Title: Plasmodium falciparum PF3D7_1429900 (DNA 3'-5' helicase)

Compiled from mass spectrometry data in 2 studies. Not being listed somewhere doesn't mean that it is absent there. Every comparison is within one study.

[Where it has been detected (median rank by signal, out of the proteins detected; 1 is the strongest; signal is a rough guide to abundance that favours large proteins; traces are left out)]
  gametocytes | #2600 of 4300 (1 study)
  cultured cells | #2600 of 3700 (1 study)

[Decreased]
  DPL deletion vs wild type, day 6 [Plasmodium falciparum IGP2 gametocytes in cultured human red blood cells]: 2.5-fold (n=4)
  DPL deletion vs wild type, day 9 [Plasmodium falciparum IGP2 gametocytes in cultured human red blood cells]: 4.8-fold (n=4)
  DPL deletion vs wild type, day 12 [Plasmodium falciparum IGP2 gametocytes in cultured human red blood cells]: 5-fold (n=4)